# ARPC3 – Actin-related protein 2/3 complex subunit 3, Canis lupus

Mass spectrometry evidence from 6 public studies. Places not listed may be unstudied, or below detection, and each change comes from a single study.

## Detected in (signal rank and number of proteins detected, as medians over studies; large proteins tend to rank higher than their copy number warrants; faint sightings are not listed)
- endothelial colony-forming cells | no. 360 of 7200 (1 study)
- mammary tumor | no. 340 of 2000 (1 study)
- MDCK cells (Canis lupus familiaris with Influenza A virus) | no. 570 of 1300 (1 study)
- SI-6 cells (Canis lupus familiaris with Influenza A virus) | no. 680 of 1300 (1 study)

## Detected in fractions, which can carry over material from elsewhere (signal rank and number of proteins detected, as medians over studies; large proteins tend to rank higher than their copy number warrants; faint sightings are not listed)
- proximal colon, mucus | no. 280 of 3200 (1 study)
- ileum, mucus | no. 360 of 3100 (1 study)
- duodenum, mucus | no. 390 of 3300 (1 study)
- cecum, mucus | no. 390 of 2700 (1 study)
- jejunum, mucus | no. 460 of 3500 (1 study)
- distal colon, mucus | no. 510 of 3600 (1 study)
- dog uterine stromal cells, extracellular vesicles | no. 540 of 2200 (1 study)

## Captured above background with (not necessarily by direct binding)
- Pals1-APEX2-EGFP with H2O2 (0 min) vs no-peroxide control, in streptavidin pull-downs of APEX2 proximity-labelled proteins from MDCK-II cells: 4.7x (n=3)